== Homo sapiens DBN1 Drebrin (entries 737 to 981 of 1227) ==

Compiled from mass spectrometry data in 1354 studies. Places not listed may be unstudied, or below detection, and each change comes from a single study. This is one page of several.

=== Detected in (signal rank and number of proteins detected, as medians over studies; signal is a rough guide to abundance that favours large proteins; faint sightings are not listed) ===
- transplanted colon organoids: rank 3900 of 6700 (1 study)
- peripheral blood AML blasts: rank 3600 of 5500 (1 study)
- exocrine pancreas: rank 4100 of 6700 (1 study)
- prostate cancer organoids: rank 4200 of 7100 (1 study)
- OECM-1 cells: rank 4100 of 6700 (1 study)
- SW1463 cells: rank 4700 of 8600 (1 study)
- microglia: rank 4400 of 7200 (1 study)
- intestinal organoid monolayers (Homo sapiens with microbial community): rank 4300 of 6300 (1 study)
- Flp-In T-REx 293 cells: rank 5100 of 8300 (1 study)
- A431 cells: rank 5000 of 7900 (1 study)
- LS1034 cells: rank 5400 of 7900 (1 study)

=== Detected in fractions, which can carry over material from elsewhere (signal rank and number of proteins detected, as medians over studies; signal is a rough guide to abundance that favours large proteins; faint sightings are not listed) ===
- fetal cortex cerebroids, soluble ECM fraction: rank 43 of 2800 (1 study)
- U2OS cells, microtubule-enriched residue: rank 47 of 2800 (1 study)
- foreskin fibroblasts, nucleus: rank 75 of 4500 (1 study)
- K562 cells, lysosomal insoluble fraction: rank 72 of 3600 (1 study)
- hippocampus, extracellular vesicles: rank 39 of 870 (1 study)
- iPSC-derived cardiac fibroblast matrix, decellularized extracellular matrix: rank 110 of 5700 (1 study)
- A549 cells, early endosomes (Homo sapiens with Influenza A virus): rank 130 of 7400 (1 study)
- caudate nucleus, extracellular vesicles: rank 47 of 840 (1 study)
- SH-SY5Y cells, mitochondria: rank 100 of 3000 (1 study)
- U2OS cells, chromatin: rank 120 of 3600 (2 studies, 100 to 130)
- REH cells, nucleus: rank 78 of 1400 (1 study)
- NBL-S cells, plasma membrane: rank 160 of 4800 (1 study)
- U2OS cells, nucleus: rank 94 of 1600 (1 study)
- iPSC-derived cortical neurons, insoluble fraction: rank 160 of 3200 (1 study)
- fetal cortex cerebroids, cellular CHAPS-soluble fraction: rank 140 of 2700 (1 study)
- blood serum, peptide fraction: rank 33 of 140 (1 study)
- RPE1 cells, DNA-protein cross-links: rank 140 of 2200 (1 study)
- neuroblastoma xenograft, plasma membrane: rank 190 of 4300 (1 study)
- myotubes, culture medium: rank 150 of 2500 (1 study)
- HAP1 cells, nucleus: rank 150 of 2400 (1 study)
- hippocampus, lysis buffer extract: rank 200 of 4300 (1 study)
- HEK293 cells, chromatin: rank 210 of 4500 (1 study)
- HEK293T cells, microsomes: rank 250 of 6400 (1 study)
- prefrontal cortex, extracellular vesicles: rank 95 of 820 (1 study)
- HEK293F cells, nucleus: rank 240 of 5100 (1 study)
- NGP cells, plasma membrane: rank 250 of 5500 (1 study)
- NLF cells, plasma membrane: rank 230 of 4300 (1 study)
- vascular smooth muscle cells, extracellular matrix: rank 81 of 480 (1 study)
- kidney organoids, cellular fraction: rank 240 of 4100 (1 study)
- IMR-90 cells, insoluble fraction: rank 320 of 7300 (1 study)
- cancer-associated fibroblasts, culture medium: rank 250 of 4100 (1 study)
- K562 cells, lysosomes: rank 240 of 3700 (1 study)
- pancreatic stellate cells, culture medium: rank 190 of 2100 (1 study)
- hippocampus, RIPA buffer extract: rank 270 of 4200 (1 study)
- engineered vascular tissue, ECM-enriched extract (guanidine): rank 380 of 7800 (1 study)
- fibroblasts, ribosomes: rank 88 of 400 (1 study)
- NB-EBC1 cells, plasma membrane: rank 320 of 5000 (1 study)
- MIA PaCa-2 cells, soluble fraction: rank 200 of 2000 (1 study)
- kidney organoids, extracellular matrix: rank 270 of 3500 (1 study)
- RPE-1 cells, cell-derived extracellular matrix: rank 160 of 1200 (1 study)
- HEK293 cells, Sarkosyl-soluble fraction: rank 270 of 3300 (1 study)
- OVCAR-8 cells, cell surface: rank 170 of 1300 (1 study)
- glioblastoma cells, mitochondria-associated membranes: rank 420 of 7500 (1 study)
- retina, RIPA buffer extract: rank 330 of 4600 (1 study)
- fibroblasts, cytosol: rank 390 of 6100 (1 study)
- iPSC-derived motor neurons, synaptosomes: rank 300 of 3300 (1 study)
- IMR-5 cells, plasma membrane: rank 370 of 4500 (1 study)
- Jurkat cells, extracellular vesicles: rank 360 of 4100 (2 studies, 48 to 670)
- PANC-1 cells, extracellular vesicles: rank 280 of 2500 (1 study)
- H522 cells, culture medium: rank 200 of 1300 (1 study)
- fetal cortex cerebroids, insoluble extracellular matrix fraction: rank 290 of 2500 (1 study)
- BEAS-2B cells, nucleus: rank 350 of 3600 (1 study)
- SK-N-BE(2)-C cells, plasma membrane: rank 420 of 4900 (1 study)
- fibroblasts, cytosol (Homo sapiens with Murine respirovirus): rank 460 of 5900 (1 study)
- aorta, anion exchange early peak: rank 220 of 1200 (1 study)
- retina, lysis buffer extract: rank 420 of 4400 (1 study)
- BLaER1 cells, chromatin: rank 440 of 4800 (1 study)
- HEK293F cells, microsomes: rank 380 of 3500 (1 study)
- blood plasma, extracellular vesicles: rank 330 of 2700 (2 studies, 310 to 350)
- platelets, secretome: rank 280 of 1900 (1 study)
- iPSC-derived astrocytes, extracellular vesicles: rank 400 of 3600 (1 study)
- SH-SY5Y cells, plasma membrane: rank 460 of 4600 (1 study)
- SK-N-AS cells, plasma membrane: rank 450 of 4400 (1 study)
- glioblastoma cells, culture medium: rank 330 of 2400 (1 study)
- cancer-associated myofibroblasts, culture medium: rank 220 of 1000 (1 study)
- iPSC-derived astrocytes, extracellular vesicles (Homo sapiens with JC polyomavirus): rank 420 of 3600 (1 study)
- umbilical vein endothelial cells, mitochondria (Homo sapiens with Acinetobacter baumannii): rank 360 of 2600 (1 study)
- endothelial cell-pericyte junctions, cell-cell junctions: rank 180 of 630 (1 study)
- Huh7 cells, nucleus: rank 470 of 4200 (1 study)
- A549 cells, nucleus: rank 290 of 1500 (1 study)
- tumoroids, culture medium: rank 200 of 760 (1 study)
- dermal fibroblasts, extracellular matrix: rank 280 of 1400 (1 study)
- brain microvascular endothelial cells, culture medium: rank 300 of 1700 (1 study)
- N/TERT keratinocytes, cell surface: rank 400 of 2800 (1 study)
- C-33 A cells, cytoplasm: rank 360 of 2300 (1 study)
- pancreatic cancer cell lines, culture medium: rank 490 of 4100 (1 study)
- HEK293 cells, nucleus: rank 260 of 1200 (1 study)
- hemodialysis filter membrane eluate, eluate: rank 250 of 1000 (1 study)
- HCT116 cells, cytoplasm: rank 420 of 3000 (2 studies, 190 to 640)
- HCT116 cells, membranes: rank 430 of 3100 (2 studies, 160 to 690)
- trophectoderm stem cells, cell surface: rank 240 of 1000 (1 study)
- HEK293 cells, nucleoplasm: rank 470 of 3700 (2 studies, 350 to 590)
- A549 cells, late endosomes (Homo sapiens with Influenza A virus): rank 660 of 7200 (1 study)
- virions (Zaire ebolavirus with Homo sapiens): rank 450 of 3300 (1 study)
- pancreatic cancer stem cells, culture medium: rank 290 of 1400 (1 study)
- HD-MB03 cells, nucleus: rank 370 of 2200 (1 study)
- iPSC-derived astrocytes, culture medium: rank 440 of 3100 (1 study)
- HCT116 cells, nucleus: rank 440 of 3100 (4 studies, 360 to 740)
- HBEC34-KT cells, culture medium: rank 300 of 1400 (1 study)
- Ewing sarcoma xenograft tumors, plasma membrane (Homo sapiens with Mus musculus): rank 350 of 1800 (1 study)
- MIA PaCa-2 cells, culture medium: rank 420 of 2500 (1 study)
- blood plasma, depleted of abundant proteins: rank 490 of 3500 (2 studies, 410 to 570)
- iPSC-derived cardiomyocytes, culture medium: rank 330 of 1500 (1 study)
- H1703 cells, culture medium: rank 280 of 1100 (1 study)
- colorectal cancer cell lines, culture medium: rank 540 of 4100 (1 study)
- engineered vascular tissue, soluble extract: rank 770 of 8100 (1 study)
- cerebral cortex, synaptoneurosomes: rank 620 of 5400 (1 study)
- pancreatic cancer cells, culture medium: rank 310 of 1300 (1 study)
- fibroblasts, nucleus (Homo sapiens with Murine respirovirus): rank 710 of 6600 (1 study)
- umbilical vein endothelial cells, mitochondria: rank 470 of 2900 (1 study)
- brain, sarkosyl-insoluble fraction: rank 440 of 2500 (1 study)
- aorta, anion exchange late peak: rank 300 of 1200 (1 study)
- fibroblasts, nucleus: rank 740 of 6600 (1 study)
- MDA-MB-468 cells, culture medium: rank 450 of 2400 (1 study)
- HEK293 cells, mitochondria: rank 540 of 3400 (5 studies, 370 to 1300)
- Man-13 embryonic stem cells, culture medium: rank 460 of 2300 (1 study)
- trophectoderm stem cells, extracellular vesicles: rank 460 of 2300 (1 study)
- ARPE-19 cells, early endosomes: rank 510 of 2600 (1 study)
- lung cancer cell lines, culture medium: rank 650 of 4100 (1 study)
- H1299 cells, nuclear inclusions: rank 590 of 3300 (1 study)
- BJ fibroblasts, protein aggregates: rank 410 of 1500 (1 study)
- HEK293 cells, exported nanoparticle-condensate complexes: rank 540 of 2500 (1 study)
- aorta, whole extract: rank 480 of 2000 (1 study)
- induced pluripotent stem cells, culture medium: rank 430 of 1600 (1 study)
- angular gyrus, sarkosyl-insoluble fraction: rank 950 of 7500 (1 study)
- keratinocytes, integrin adhesion complexes: rank 420 of 1500 (1 study)
- virions (Human betaherpesvirus 5 with Homo sapiens): rank 530 of 2300 (2 studies, 470 to 590)
- Huh7 cells, cytoplasm: rank 840 of 5700 (1 study)
- HUVEC, extracellular matrix deposit: rank 460 of 1700 (1 study)
- cerebral cortex, microvessels: rank 870 of 6100 (1 study)
- MDA-MB-231 cells, nucleus: rank 760 of 4600 (1 study)
- Expi293F cells, extracellular vesicles: rank 620 of 2900 (1 study)
- adipocytes, mitochondria: rank 520 of 2000 (1 study)
- HUVEC, culture medium: rank 650 of 3100 (1 study)
- MDA-MB-231 cells, extracellular vesicles: rank 530 of 2000 (1 study)
- HEK293F cells, cytoplasm: rank 920 of 5700 (1 study)
- ASC52telo cells, extracellular vesicles: rank 740 of 3700 (1 study)
- HEK293 cells, culture medium: rank 620 of 2500 (1 study)
- PC-3 cells, membranes: rank 840 of 4600 (1 study)
- NCCIT cells, membranes: rank 730 of 3400 (1 study)
- WI-26 fibroblasts, culture medium: rank 560 of 2000 (1 study)
- RPE1 cells, chromatin: rank 850 of 4600 (1 study)
- SH-SY5Y cells, extracellular neuromelanin-like granules: rank 550 of 1900 (1 study)
- SH-SY5Y cells, cell surface: rank 610 of 2300 (1 study)
- fibroblasts, organelles (Homo sapiens with Murine respirovirus): rank 1100 of 6700 (1 study)
- rhabdomyosarcoma cells, membranes: rank 890 of 4500 (1 study)
- SW480 cells, culture medium: rank 970 of 5100 (1 study)
- HEK293F cells, cytosol: rank 740 of 2900 (1 study)
- HIPEC cells, extracellular vesicles: rank 660 of 2200 (1 study)
- HEK293 cells, cytosol: rank 820 of 3500 (1 study)
- PANC-1 cells, culture medium: rank 790 of 2800 (1 study)
- K562 cells, NP-40-soluble fraction: rank 1100 of 5400 (1 study)
- MDA-MB-231 cells, cytosol: rank 1000 of 4200 (1 study)
- naive pluripotent stem cells, chromatin: rank 1200 of 5600 (1 study)
- KE-37 cells, centrosomes: rank 880 of 3000 (1 study)
- HEK293 cells, soluble fraction: rank 1100 of 4300 (1 study)
- pancreatic ductal adenocarcinoma cells, secretome: rank 900 of 3100 (1 study)
- fibroblasts, organelles: rank 1300 of 6700 (1 study)
- 16HBE14o- cells, microvesicles: rank 1000 of 3800 (1 study)
- LAPC-4 cells, extracellular vesicles: rank 1300 of 5600 (1 study)
- vascular smooth muscle cells, extracellular vesicles: rank 1100 of 3900 (1 study)
- HEK293T cells, extracellular vesicles: rank 1100 of 4200 (1 study)
- angular gyrus, Sarkosyl-soluble fraction: rank 1200 of 4000 (1 study)
- IMR-90 cells, soluble fraction: rank 1700 of 7100 (1 study)
- foreskin fibroblasts, cytoplasm: rank 1700 of 5900 (1 study)

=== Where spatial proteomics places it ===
- cytoplasm: MRC-5 cells, fibroblasts, HCT116 cells

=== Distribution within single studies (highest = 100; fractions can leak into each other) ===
- biliary tract cancer cell lines 100, bone cancer cell lines 97, endometrium cancer cell lines 80, soft tissue cancer cell lines 75, down to large intestine cancer cell lines 21
- HBMEC/ciB cells plasma membrane 100, HBMEC/ciB cells crude membranes 57, hCMEC/D3 cells plasma membrane 50, hCMEC/D3 cells crude membranes 33
- BT-549 cells 100, HCC1187 cells 94, HCC1569 cells 68, HCC1954 cells 66, down to MCF7 cells 52
- MDA-MB-157 cells 100, HCC1143 cells 51, CAL-51 cells 47, SUM149PT cells 42, down to HCC1419 cells 22
- HCC1599 cells 100, BT-549 cells 94, SUM185PE cells 68, HCC2157 cells 66, down to MDA-MB-453 cells 41
- cortical neurons 100, neural progenitor cells 82, induced pluripotent stem cells 48
- hepatic stellate cells 100, liver sinusoidal endothelial cells 63, Kupffer cells 1
- induced pluripotent stem cells 100, RKO cells 48, HT-29 cells 12
- ECRF24 cells 100, Caki-2 cells 44, A-498 cells 42, ACHN cells 39, down to Caki-1 cells 29
- REH cells cell surface 100, RS4;11 cells cell surface 79, KOPN-8 cells cell surface 61, SEM cells cell surface 57, down to BEL-1 cells cell surface 20
- RS4;11 cells 100, OCI-AML3 cells 89, UT-7 cells 78, HEL92.1.7 cells 67, down to ML-2 cells 1
- SH-4 cells 100, SK-MEL-3 cells 100, SK-MEL-1 cells 73, RPMI-7951 cells 65, down to A375 cells 36
- COG-LL-319h cells 100, COG-LL-402h cells 98, HAL-01 cells 98, 697 cells 95, down to ALL-PO cells 23
- KYSE-270 cells 100, SU.86.86 cells 75, TT cells 53, COR-L24 cells 33
- fibroblastic foci 100, mature scar 27, lung alveoli 22
- HFE cells 100, MKN cells 23, NUGC cells 21
- fractions of trophectoderm stem cells: whole 100, extracellular vesicles 85, nanovesicles 18
- SK-N-AS cells 100, Jurkat cells 76, HEK293T cells 52, CAL-33 cells 19
- stromal vascular fraction 100, white adipose tissue 73, adipocytes 28
- RPE1 cells 100, U2OS cells 87, HCT116 cells 63, HEK293T cells 39
- Huh7 cells 100, SNU-182 cells 78, PH5CH hepatocytes 76, Hep3B cells 73, down to PLC/PRF/5 cells 5
- SK-MEL-147 cells 100, Jurkat cells 85, LPS141 cells 80, BLM cells 79, down to A431 cells 2
- H929 cells extracellular vesicles 100
- cancer-associated fibroblasts culture medium 100, pancreatic cancer cell lines culture medium 69, colorectal cancer cell lines culture medium 54, lung cancer cell lines culture medium 51
- PANC-1 cells 100, MIA PaCa-2 cells 89, SW1990 cells 47, HPAC cells 37, down to AsPC-1 cells 28
- U2OS cells 100, Jurkat cells 62, A549 cells 57, HEK293 cells 49, down to LNCaP cells 7
- Huh7 cells 100, SNU-182 cells 77, PH5CH cells 76, PH5CM-LTb1 cells 75, down to PLC/PRF/5 cells 4
- NCI-H23 cells culture medium 100, NCI-H1975 cells culture medium 75, NCI-H1437 cells culture medium 30
- astrocytes 100, GIN28 cells 46, GIN8 cells 37, GIN31 cells 36
- astrocytes membranes 100, GIN28 cells membranes 90, GIN8 cells membranes 68, GIN31 cells membranes 27
- pancreatic stellate cells 100, PANC-1 and stellate cell co-culture 45, PANC-1 cells 40
- KURAMOCHI cells 100, OVSAHO cells 94, IGROV1 cells 83, NIH:OVCAR-3 cells 74, down to JHOC-5 cells 31
- fractions of neural stem cells: nucleus 100, whole 33, cytosol 33
- BT-549 cells 100, MDA-MB-231 cells 20, MCF10A cells 19
- fractions of HEK293T cells: microsomes 100, whole 26, REEP5-positive ER membrane vesicles 21
- fractions of HEK293T cells: microsomes 100, whole 55, SEC61b-positive ER membrane vesicles 30
- fractions of aorta: anion exchange early peak 100, anion exchange late peak 44, whole extract 24
- fractions of aorta: whole extract 100, anion exchange late peak 99, heparin cation exchange peak 9
- fractions of MDA-MB-231 cells: motile vesicles 100, blebbisomes 91, large extracellular vesicles 47, small extracellular vesicles 43

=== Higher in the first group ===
- doxycycline-induced EWSR1-FLI1 knockdown vs untreated, in human A673 Ewing sarcoma cells with doxycycline-inducible EWSR1-FLI1 shRNA: 1.6x (n=3)
- TGF-β1 (2 ng/ml, days 7-13) vs untreated, both at day 13, in primary human alveolar type 2 epithelial cells cultured in decellularized human lung slices (newly synthesized proteins): 2.4x (n=4)
- EBV infection (4 days) vs uninfected, in primary B cells isolated from human peripheral blood and cultured: 2.2x (n=3)
- EBV infection (7 days) vs uninfected, in primary B cells isolated from human peripheral blood and cultured: 2.8x (n=3)
- EBV infection (14 days) vs uninfected, in primary B cells isolated from human peripheral blood and cultured: 3.4x (n=3)
- EBV infection (28 days) vs uninfected, in primary B cells isolated from human peripheral blood and cultured: 3.5x (n=3)
- activated platelet-rich plasma vs platelet-poor plasma, in blood plasma fractions of elderly patients after depletion of abundant proteins: 14x (n=32)
- 50 µM morphine (24 h) vs untreated, in extracellular vesicles released by primary human brain microvascular endothelial cells grown in culture: 2.2x (n=3)
- 100 µM morphine (24 h) vs untreated, in extracellular vesicles released by primary human brain microvascular endothelial cells grown in culture: 1.9x (n=3)
- BT-549 triple-negative breast cancer cells vs non-tumorigenic MCF-10A cells, in human BT-549 breast cancer cells vs human MCF-10A breast epithelial cells: 5.2x (n=9)
- day 43 vs day 0 of differentiation, in human cerebral organoids derived from stem cells: 1.4x (n=4)
- day 70 vs day 0 of differentiation, in human cerebral organoids derived from stem cells: 1.7x (n=4)
- day 120 vs day 0 of differentiation, in human cerebral organoids derived from stem cells: 1.6x (n=4)
- colorectal cancer vs adenoma, in colorectal carcinoma tissue vs colorectal adenoma tissue: 2x (n=30)
- 14 days of differentiation (PBS) vs undifferentiated, in human neural stem cells differentiated in culture for 14 days vs human neural stem cells in culture: 1.5x (n=3)
- STIL vs FOXJ1-negative epithelium, in laser-microdissected epithelial cells from human fallopian tube lesions and high-grade serous carcinoma: 1.6x (n=8)
- p53 signature vs FOXJ1-negative epithelium, in laser-microdissected epithelial cells from human fallopian tube lesions and high-grade serous carcinoma: 2.2x (n=5)
- invasive carcinoma vs FOXJ1-negative epithelium, in laser-microdissected epithelial cells from human fallopian tube lesions and high-grade serous carcinoma: 2.8x (n=6)
- NAA35 knockout vs wild type, in human HAP1 cells: 2.1x (n=4)
- gefitinib-resistant HCC827/GR vs parental HCC827, in human HCC827 lung adenocarcinoma cells: 5.5x (n=3)
- CSC-enriched spheroids in serum-free 3D culture vs adherent parental cells in serum-containing medium, in human HCT116 colorectal cancer cells: 2.4x (n=3)
- ATP5MG-tFT vs ILE-Deg-tFT expression, in human HEK293 Flp-In T-REx cells: 1.6x (n=4)
- ATP5F1B knockout vs wild type, in human HEK293 cells: 1.6x (n=3)
- HNF4A DNA-binding domain deletion vs wild type, at day 9, in hepatic progenitor cells (day 9 of differentiation) derived from human embryonic stem cells: 2.4x (n=4)
- miR-940 overexpression vs control pre-miR transfection, in human HT-1080 fibrosarcoma cells: 4.1x (n=4)
- replicative senescent vs proliferative, in NP-40-soluble fraction of human IMR90 lung fibroblasts: 1.6x (n=4)
- day 1 vs day 0 of neuronal differentiation, in H9 human embryonic stem cells differentiating into induced neurons by NGN2 induction: 5.7x (n=2)
- day 2 vs day 0 of neuronal differentiation, in H9 human embryonic stem cells differentiating into induced neurons by NGN2 induction: 11x (n=2)
- day 4 vs day 0 of neuronal differentiation, in H9 human embryonic stem cells differentiating into induced neurons by NGN2 induction: 11x (n=2)
- day 6 vs day 0 of neuronal differentiation, in H9 human embryonic stem cells differentiating into induced neurons by NGN2 induction: 10x (n=2); this study has 4 more such comparisons
- 9 days of differentiation vs undifferentiated iPSCs, in human iPSC-derived NGN2-induced glial-free excitatory neurons (igNeurons) differentiated from iPSCs: 4.2x (n=3)
- day 40 neurons vs undifferentiated iPSCs, in human iPSC-derived NGN2-induced glial-free excitatory neurons (igNeurons) differentiated from iPSCs: 2.3x (n=3)
- Crohn's disease vs healthy control, in intestinal biopsies (ileum or colon) from newly diagnosed, treatment-naive patients and healthy controls: 2.2x (n=67)
- pro-fibrotic conditions (no bFGF, higher seeding density) vs control (bFGF), in decellularized extracellular matrix deposited by iPSC-derived cardiac fibroblasts: 2.8x (n=3)
- day 3 of neuronal differentiation vs undifferentiated iPSCs, in human KOLF2.1J iPSCs differentiated into neurons in culture: 1.6x (n=5)
- day 7 of neuronal differentiation vs undifferentiated iPSCs, in human KOLF2.1J iPSCs differentiated into neurons in culture: 1.6x (n=5)
- day 10 of neuronal differentiation vs undifferentiated iPSCs, in human KOLF2.1J iPSCs differentiated into neurons in culture: 1.5x (n=5)
- day 5 vs day 0 of doxycycline-induced NGN3 differentiation, in human NGN3-inducible iPSC-derived neurons (NGN3m line) differentiated in culture: 3.1x (n=3)
- day 5 vs day 3 of doxycycline-induced NGN3 differentiation, in human NGN3-inducible iPSC-derived neurons (NGN3m line) differentiated in culture: 3.1x (n=3)